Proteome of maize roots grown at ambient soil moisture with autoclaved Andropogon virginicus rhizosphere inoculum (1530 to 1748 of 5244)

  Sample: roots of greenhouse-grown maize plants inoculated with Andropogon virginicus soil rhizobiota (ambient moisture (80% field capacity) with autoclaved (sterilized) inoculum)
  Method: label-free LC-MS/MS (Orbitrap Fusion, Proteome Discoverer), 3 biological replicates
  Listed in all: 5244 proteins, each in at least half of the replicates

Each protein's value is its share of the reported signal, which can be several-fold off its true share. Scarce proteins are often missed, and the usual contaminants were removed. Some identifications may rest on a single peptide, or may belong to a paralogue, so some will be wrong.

| id | protein name | amount (ppm) |
| --- | --- | --- |
| tolB_2 | submitted name: Protein TolB | 78 |
| LOC100283851 | submitted name: Mitochondrial import receptor subunit TOM7-1 | 78 |
| B6U753 | submitted name: Calcium-dependent protein kinase | 78 |
| GSTU1_0 | submitted name: Putative glutathione S-transferase GSTU1 | 78 |
| LOC100381760 | ATP citrate synthase | 78 |
| ZEAMMB73_Zm00001d018639 | submitted name: Pentatricopeptide repeat-containing protein ELI1 chloroplastic | 78 |
| CYPRO4_2 | submitted name: Protein CYPRO4 | 78 |
| LOC100279982 | submitted name: Spermidine hydroxycinnamoyl transferase | 78 |
| ZEAMMB73_Zm00001d008588 | Dipeptide epimerase | 78 |
| LOC100216683 | NAD(P)-bd_dom domain-containing protein | 78 |
| A5A5E7 | Protein disulfide-isomerase | 78 |
| LOC100279572 | ER membrane protein complex subunit 2 | 77 |
| LOC100283788 | submitted name: Lipid binding protein | 77 |
| B6T365 | Coatomer subunit zeta | 77 |
| LOC100278121 | Mitochondrial ATP synthase 6 kDa subunit | 77 |
| UAM3_0 | UDP-arabinopyranose mutase | 77 |
| fluG_0 | submitted name: Protein fluG | 76 |
| A0A317YDH8 | submitted name: Actin-3 | 76 |
| HCT2_1 | submitted name: Hydroxycinnamoyltransferase 2 | 76 |
| pr1 | submitted name: Pathogenesis-related protein 1 | 76 |
| LOC100281553 | submitted name: Amino acid permease 6 | 76 |
| LOC100282632 | Homoserine dehydrogenase | 76 |
| B6SX67 | submitted name: 60S ribosomal protein L32 | 76 |
| LOC103633515 | submitted name: Protein transport protein SEC31 homolog B | 76 |
| ZEAMMB73_Zm00001d016822 | submitted name: Phosphoinositide phosphatase SAC6 | 76 |
| B6TCK2 | Uncharacterized protein | 76 |
| SDH6_0 | submitted name: Succinate dehydrogenase subunit 6, mitochondrial | 76 |
| SBT3.18 | submitted name: Subtilisin-like protease SBT3.18 | 76 |
| LOC100282692 | submitted name: Tropinone reductase | 76 |
| LOC100285005 | submitted name: NADH ubiquinone oxidoreductase1 | 75 |
| A0A3L6FGI2 | submitted name: Cytochrome c oxidase subunit 5b-2, mitochondrial | 75 |
| LOC100216803 | submitted name: Putative quinone-oxidoreductase homolog chloroplastic | 75 |
| LOC100285722 | Small nuclear ribonucleoprotein Sm D3 | 75 |
| ZEAMMB73_Zm00001d026685 | Glutamine amidotransferase | 75 |
| Zm00014a_012573 | SAICAR synthetase | 75 |
| A0A3L6EYI6 | submitted name: Early nodulin-like protein 2 | 75 |
| LOC100274298 | UDP-arabinopyranose mutase | 75 |
| LOC100283111 | submitted name: Mitochondrial import receptor subunit TOM40 | 75 |
| GDH1 | Glutamate dehydrogenase | 75 |
| LOC542690 | submitted name: Hydroxymethylbutenyl diphosphate synthase1 | 75 |
| LOC100283325 | submitted name: 60S ribosomal protein L9 | 75 |
| B6SS72 | submitted name: Cytochrome P450 CYP71C1v2 | 75 |
| LOC100384255 | submitted name: Syntaxin-132 | 75 |
| ZEAMMB73_Zm00001d017456 | submitted name: Ypt homolog4 | 75 |
| ZEAMMB73_Zm00001d038885 | submitted name: Programmed cell death protein 5 | 74 |
| XCP2_1 | submitted name: Cysteine protease XCP2 | 74 |
| LOC100191591 | Alkaline/neutral invertase | 74 |
| LOC110120361 | submitted name: Mitochondrial import receptor subunit TOM40-1 | 74 |
| ZEAMMB73_Zm00001d032748 | submitted name: Nucleolin 2 | 74 |
| Zm00014a_018400 | L-ascorbate peroxidase | 74 |
| LOC100191526 | submitted name: NAD(P)-linked oxidoreductase superfamily protein | 74 |
| B6TLA2 | Thioredoxin reductase | 74 |
| A0A3L6D9B6 | Isoleucyl-tRNA synthetase | 74 |
| LOC103631970 | submitted name: Putative carboxylesterase 15 | 74 |
| CCP1_3 | submitted name: Cysteine proteinase 1 | 74 |
| LOC100282205 | N-acyl-L-amino-acid amidohydrolase | 74 |
| GBP2_1 | submitted name: Guanylate-binding protein 2 | 74 |
| lacZ | Lactase | 73 |
| PCNA_0 | Proliferating cell nuclear antigen | 73 |
| BXL7_2 | submitted name: Putative beta-D-xylosidase 7 | 73 |
| LOC103643936 | Adenylyl cyclase-associated protein | 73 |
| LOC541850 | submitted name: Glutathione S-transferase GSTU6 | 73 |
| ZEAMMB73_Zm00001d019568 | submitted name: Phosphoglucosamine mutase family protein | 73 |
| GlxI | Lactoylglutathione lyase | 73 |
| ZEAMMB73_Zm00001d014058 | submitted name: Heterogeneous nuclear ribonucleoprotein 1 | 73 |
| PEAMT1 | Phosphoethanolamine N-methyltransferase 1 | 73 |
| B4FTI8 | Phosphoribosyl-AMP cyclohydrolase | 73 |
| LOC103630059 | submitted name: DnaJ protein ERDJ3B | 73 |
| SUN2 | submitted name: Protein SAD1/UNC-84 domain protein 2 | 73 |
| rel2 | submitted name: Ramosa 1 enhancer locus 2 | 73 |
| LOC100384492 | submitted name: Translation elongation factor EF1A/initiation factor IF2gamma family protein | 72 |
| DUF3_2 | submitted name: DUF724 domain-containing protein 3 | 72 |
| LOC100282505 | submitted name: Signal peptidase complex subunit 2 | 72 |
| LOC100283343 | submitted name: Fusca-like protein | 72 |
| PRX112 | Peroxidase | 72 |
| A0A3L6F9V8 | Signal recognition particle receptor subunit beta | 72 |
| LOC100193522 | Glycerol kinase | 72 |
| At5g47890_1 | submitted name: NADH dehydrogenase [ubiquinone] 1 alpha subcomplex subunit 2 | 72 |
| CIN7_0 | submitted name: Beta-fructofuranosidase, insoluble isoenzyme 7 | 72 |
| Zm00014a_004979 | submitted name: 2-oxoglutarate dehydrogenase, mitochondrial | 71 |
| A0A3L6DVH7 | submitted name: Protein translation factor SUI1 | 71 |
| LOC100382683 | submitted name: Heterogeneous nuclear ribonucleoprotein 1 | 71 |
| ZEAMMB73_Zm00001d014898 | submitted name: Clathrin light chain 2 | 71 |
| B6TAU0 | submitted name: NADP-dependent D-sorbitol-6-phosphate dehydrogenase | 71 |
| A0A3L6EXQ5 | submitted name: Membrane steroid-binding protein 2 | 71 |
| B6TYI9 | submitted name: Dihydroflavonol-4-reductase | 71 |
| LOC541901 | Isopentenyl-diphosphate Delta-isomerase | 71 |
| LOC100282031 | Peptidylprolyl isomerase | 71 |
| ZEAMMB73_Zm00001d045893 | submitted name: Retrovirus-related Pol polyprotein LINE-1 | 71 |
| A0A3L6FCD8 | 60S ribosomal protein L13 | 71 |
| LOC100283478 | Ribulose-phosphate 3-epimerase | 71 |
| Zm00014a_017106 | 60S ribosomal protein L13 | 70 |
| CSD4 | submitted name: CSD transcription factor | 70 |
| LOC103635762 | submitted name: Putative mediator of RNA polymerase II transcription subunit 37c | 70 |
| Zm00014a_000135 | Uncharacterized protein | 70 |
| SUS4_1 | Sucrose synthase | 70 |
| LOC100282495 | submitted name: Grx_C4-glutaredoxin subgroup I | 70 |
| apgM_1 | submitted name: 2,3-bisphosphoglycerate-independent phosphoglycerate mutase | 70 |
| ZEAMMB73_Zm00001d025201 | 3-oxoacyl-[acyl-carrier-protein] reductase | 70 |
| ZEAMMB73_Zm00001d023222 | E1 ubiquitin-activating enzyme | 70 |
| LOC100282082 | submitted name: Saccharopine dehydrogenase | 70 |
| LOC100285935 | submitted name: Alpha/beta-Hydrolases superfamily protein | 70 |
| B4FDF4 | Triosephosphate isomerase, chloroplastic | 70 |
| LOC100283847 | submitted name: Aminotransferase, class IV family protein | 70 |
| ZEAMMB73_Zm00001d051599 | submitted name: TBC1 domain family member 15 | 70 |
| TIF3A1_0 | Eukaryotic translation initiation factor 3 subunit A | 70 |
| NFP_16 | submitted name: Serine/threonine receptor-like kinase NFP | 70 |
| ZEAMMB73_Zm00001d028260 | Glutamine synthetase | 70 |
| LOC100277024 | submitted name: Nudix hydrolase 14 chloroplastic | 70 |
| B6TS46 | submitted name: Sulfite oxidase | 69 |
| ZEAMMB73_Zm00001d004543 | submitted name: Rhomboid-like protein 19 | 69 |
| B4FKK9 | Tyrosine--tRNA ligase | 69 |
| LOC100217011 | Peroxidase | 69 |
| LOC100272900 | Malate dehydrogenase | 69 |
| B4FL31 | Glycosyltransferase | 69 |
| A0A3L6EL03 | submitted name: ADP-ribosylation factor GTPase-activating protein AGD12 | 69 |
| PFP-BETA_1 | Pyrophosphate--fructose 6-phosphate 1-phosphotransferase subunit beta | 69 |
| B6TD84 | submitted name: Auxin-induced protein PCNT115 | 69 |
| LOC100272352 | submitted name: 3-oxo-Delta(45)-steroid 5-beta-reductase | 68 |
| LOC103645768 | Anamorsin homolog | 68 |
| A0A3L6EMP2 | Endoglucanase | 68 |
| LOC100282194 | Cysteine desulfurase | 68 |
| LOC100193662 | submitted name: SWIB/MDM2 domain superfamily protein | 68 |
| B6T4R0 | submitted name: 3,4-dihydroxy-2-butanone kinase | 68 |
| TIC110_1 | submitted name: Protein TIC110, chloroplastic | 68 |
| LOC100501771 | L-gulonolactone oxidase | 68 |
| A0A3L6DTP2 | NAD(P)H dehydrogenase (quinone) | 68 |
| C0HJ16 | Pyridoxal 5'-phosphate synthase | 68 |
| LOC100284598 | Malic enzyme | 68 |
| ZEAMMB73_Zm00001d033937 | submitted name: Granule-bound starch synthase 1 chloroplastic/amyloplastic | 68 |
| LOC100274392 | Phenolic glucoside malonyltransferase 2 | 68 |
| A0A1X7YDI6 | Tyrosinase_Cu-bd domain-containing protein | 68 |
| Zm00014a_008330 | Uncharacterized protein | 68 |
| me | Malic enzyme | 68 |
| LOC100273288 | Calreticulin | 67 |
| GSTU6_23 | submitted name: Putative glutathione S-transferase GSTU6 | 67 |
| Q9SBJ3 | submitted name: 6-phosphogluconate dehydrogenase isoenzyme A | 67 |
| A0A3L6DMH8 | Serine/threonine-protein phosphatase | 67 |
| GLY3 | submitted name: Persulfide dioxygenase ETHE1, mitochondrial | 67 |
| ALDH3H1_1 | Aldehyde dehydrogenase | 67 |
| ZEAMMB73_Zm00001d001929 | submitted name: Transport protein particle (TRAPP) component | 67 |
| SBT1.4_0 | submitted name: Subtilisin-like protease SBT1.4 | 67 |
| LOC100279195 | M20_dimer domain-containing protein | 67 |
| ZEAMMB73_Zm00001d053968 | RuvB-like helicase | 67 |
| A0A3L6EXL3 | Serine/threonine-protein phosphatase | 67 |
| LOC100286059 | U2 snRNP auxiliary factor large subunit | 67 |
| ZEAMMB73_Zm00001d004573 | ATP-dependent DNA helicase | 67 |
| ZEAMMB73_Zm00001d006438 | submitted name: Regulator of nonsense transcripts 1-like protein | 67 |
| ZEAMMB73_Zm00001d015135 | submitted name: Anthranilate phosphoribosyltransferase | 67 |
| LOC100273404 | submitted name: Actin-7 | 67 |
| LOC100382178 | submitted name: UBP1-associated protein 2C | 67 |
| LOC100280933 | submitted name: Subtilisin-chymotrypsin inhibitor CI-1B | 67 |
| scy1_1 | submitted name: Putative inactive serine/threonine-protein kinase scy1 | 66 |
| LOC100283627 | submitted name: DREPP2 protein | 66 |
| LOC100304417 | FAS1 domain-containing protein | 66 |
| Zm00014a_019248 | SH3 domain-containing protein | 66 |
| NRH1b | submitted name: Nucleoside N-ribohydrolase 1b | 66 |
| LOC100381646 | submitted name: Prolyl oligopeptidase family protein | 66 |
| B6SW32 | Folylpolyglutamate synthase | 66 |
| ACBP4_5 | submitted name: Acyl-CoA-binding domain-containing protein 4 | 66 |
| ZEAMMB73_Zm00001d035610 | submitted name: Preprotein translocase Sec Sec61-beta subunit protein | 66 |
| ZEAMMB73_Zm00001d042772 | submitted name: Ribosomal protein | 66 |
| LOC100283794 | submitted name: Jasmonate-induced protein | 66 |
| LOC100276369 | submitted name: Asparate aminotransferase | 66 |
| ZEAMMB73_Zm00001d053232 | submitted name: Putative 26S proteasome non-ATPase regulatory subunit 3 | 66 |
| Zm00014a_007819 | Uncharacterized protein | 65 |
| LOC100281242 | Adenylate kinase | 65 |
| Zm00014a_013734 | submitted name: Putative cysteine protease RD21B | 65 |
| B6TXH2 | Small nuclear ribonucleoprotein Sm D1 | 65 |
| LOC100280404 | submitted name: NADH dehydrogenase [ubiquinone] iron-sulfur protein 1 mitochondrial | 65 |
| LOC100280271 | submitted name: Pentatricopeptide repeat-containing protein mitochondrial | 65 |
| SDH7_1 | submitted name: Succinate dehydrogenase subunit 7, mitochondrial | 65 |
| ZEAMMB73_Zm00001d028662 | Arginine biosynthesis bifunctional protein ArgJ, chloroplastic | 65 |
| LOC100216586 | Glucuronokinase 1 | 65 |
| JI23_2 | submitted name: Jasmonate-induced protein | 65 |
| B6TVC6 | submitted name: Isoflavone reductase IRL | 65 |
| TIM9 | submitted name: Mitochondrial import inner membrane translocase subunit Tim9 | 65 |
| hm1 | submitted name: NADPH HC toxin reductase | 65 |
| LOC103647671 | submitted name: C2 calcium/lipid-binding plant phosphoribosyltransferase family protein | 65 |
| LOC110017794 | Ribonucleoside-diphosphate reductase | 65 |
| B6SNG5 | 6,7-dimethyl-8-ribityllumazine synthase | 65 |
| ZEAMMB73_Zm00001d046959 | submitted name: Thioredoxin O1 mitochondrial | 65 |
| LOC100193035 | DUF6817 domain-containing protein | 64 |
| B6TFV6 | submitted name: Charged multivesicular body protein 6 | 64 |
| TOC34_1 | Translocase of chloroplast | 64 |
| LOC100383047 | SHSP domain-containing protein | 64 |
| At5g58090_0 | Glucan endo-1,3-beta-D-glucosidase | 64 |
| C4J734 | HMA domain-containing protein | 64 |
| LOC100276999 | Sm-like protein LSM2 | 64 |
| ZEAMMB73_Zm00001d016365 | Acetyltransferase component of pyruvate dehydrogenase complex | 64 |
| PHD3 | submitted name: PHD transcription factor | 64 |
| ETFB | Electron transfer flavoprotein subunit beta | 64 |
| Os02g0778400_1 | UMP-CMP kinase | 64 |
| LOC100192966 | submitted name: NAD(P)-binding Rossmann-fold superfamily protein | 64 |
| LOC103651402 | submitted name: DNA binding activity2 | 64 |
| LTPL1_2 | submitted name: Non-specific lipid transfer protein-like 1 | 64 |
| B6THH3 | Chalcone-flavonone isomerase family protein | 64 |
| AAE7_0 | submitted name: Acetate/butyrate--CoA ligase AAE7, peroxisomal | 64 |
| LOC100282453 | Uridine kinase | 63 |
| BIO2_0 | Biotin synthase | 63 |
| Zm00014a_023436 | submitted name: Aspartic proteinase | 63 |
| B6TQA1 | submitted name: Pathogen-related protein | 63 |
| GRV2_1 | submitted name: DnaJ subfamily C GRV2 | 63 |
| LOC100273134 | submitted name: 14-3-3-like protein | 63 |
| DRE2_1 | Anamorsin homolog | 63 |
| B6SXH7 | submitted name: PVR3-like protein | 63 |
| LOC100193830 | 40S ribosomal protein S8 | 63 |
| LOC103627697 | Dynamin GTPase | 63 |
| LOC100282353 | Acyl carrier protein | 63 |
| LOC100382203 | Apoptosis inhibitory protein 5 (API5) | 63 |
| LOC100286358 | submitted name: B12D protein | 63 |
| ECHIA | submitted name: Putative enoyl-CoA hydratase 1, peroxisomal | 63 |
| LOC100282474 | submitted name: Chaperone protein dnaJ 13 | 63 |
| A0A3L6G594 | submitted name: Farnesylcysteine lyase | 63 |
| B6TX10 | 6-phosphogluconate dehydrogenase, decarboxylating | 63 |
| ZEAMMB73_Zm00001d024855 | submitted name: Cullin-1 | 62 |
| LOC100383746 | submitted name: Putative MAP kinase family protein | 62 |
| LOC100501315 | submitted name: Beta-glucosidase 11 | 62 |
| UGT86A1_1 | Glycosyltransferase | 62 |